Title: PB1 domain-containing protein (LOC100810467) in Glycine max

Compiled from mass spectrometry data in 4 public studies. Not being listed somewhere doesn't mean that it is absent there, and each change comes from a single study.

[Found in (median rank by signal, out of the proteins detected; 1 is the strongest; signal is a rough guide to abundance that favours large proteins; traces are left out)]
• alternative protein food	rank 1500 of 4300 (1 study)
• seed	rank 1500 of 3500 (1 study)
• leaf	rank 2500 of 7200 (1 study)
• root	rank 2200 of 5500 (1 study)